BAM2 (Beta-amylase 2, chloroplastic) in Arabidopsis thaliana

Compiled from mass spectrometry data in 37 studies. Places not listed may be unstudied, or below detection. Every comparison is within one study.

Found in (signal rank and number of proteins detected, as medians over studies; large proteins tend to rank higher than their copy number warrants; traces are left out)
leaf | no. 760 of 2600 (9 studies, middle half 440 to 1100)
leaf epidermis (Arabidopsis thaliana with Fusarium graminearum) | no. 1100 of 3600 (1 study)
leaf epidermis | no. 1100 of 3700 (1 study)
seedling | no. 1500 of 4500 (10 studies, middle half 1200 to 2600)
shoot | no. 1700 of 4400 (5 studies, 760 to 2500)
seedling (Arabidopsis thaliana with Actinacidiphila bryophytorum) | no. 1300 of 2400 (1 study)
seedling (Arabidopsis thaliana with Actinacidiphila cocklensis) | no. 1300 of 2400 (1 study)
rosette | no. 1800 of 3800 (3 studies, 720 to 2200)
whole plant | no. 2400 of 4600 (5 studies, 1000 to 5100)
root | no. 3100 of 7600 (3 studies, 2900 to 5200)
cultured cells | no. 2800 of 5100 (2 studies, 2100 to 3500)
cell suspension culture | no. 2800 of 4800 (1 study)

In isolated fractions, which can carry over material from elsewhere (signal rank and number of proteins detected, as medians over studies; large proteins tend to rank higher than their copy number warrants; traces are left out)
leaf, chloroplasts | no. 300 of 1400 (1 study)

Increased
rosette leaves of hydroponically grown Arabidopsis thaliana Col-0 plants; iron deficiency vs control: 2.4x (n=4)
rosette leaves of hydroponically grown Arabidopsis thaliana Col-0 plants; simultaneous copper and iron deficiency vs control: 2.4x (n=4)
whole seedlings of Arabidopsis thaliana Col-0 grown 3 days in the dark; 24 h white light vs 0 h (etiolated): 3.2x (n=3)
whole seedlings of Arabidopsis thaliana Col-0 grown 3 days in the dark; 48 h white light vs 0 h (etiolated): 5.7x (n=3)
whole seedlings of Arabidopsis thaliana Col-0 grown 3 days in the dark; 72 h white light vs 0 h (etiolated): 12x (n=3)
whole seedlings of Arabidopsis thaliana Col-0 grown 3 days in the dark; 96 h white light vs 0 h (etiolated): 8.2x (n=3)
Arabidopsis thaliana Col-0 plants; carbon starvation vs control with carbon: 1.6x (n=4)
Arabidopsis thaliana plants; nitrogen starvation vs control with nitrogen, in atg8 nine-gene mutant: 1.8x (n=4)

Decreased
whole Arabidopsis thaliana plants; var1-1 mutant vs wild type, under cold stress at 12 °C: 1.7x (n=3)